## Heme oxygenase (Ho), Drosophila melanogaster

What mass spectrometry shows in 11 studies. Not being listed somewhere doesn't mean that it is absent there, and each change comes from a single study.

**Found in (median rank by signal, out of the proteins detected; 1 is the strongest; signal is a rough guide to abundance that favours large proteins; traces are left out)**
* prepupa | rank 1200 of 6900 (1 study)
* flight muscle | rank 740 of 2200 (1 study)
* head | rank 1500 of 5300 (3 studies, 1400 to 2500)
* embryo | rank 870 of 1600 (1 study)
* testis | rank 1700 of 5700 (1 study)
* midgut | rank 1100 of 1900 (2 studies, 770 to 1300)
* larva | rank 2300 of 5100 (2 studies, 2200 to 2400)

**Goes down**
* salm knockdown vs wild type [indirect flight muscles of adult Drosophila melanogaster]: 2.1× (n=2)

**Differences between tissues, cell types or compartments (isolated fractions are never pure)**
* jump muscle vs flight muscle [Drosophila melanogaster]: 5.6× lower (n=2)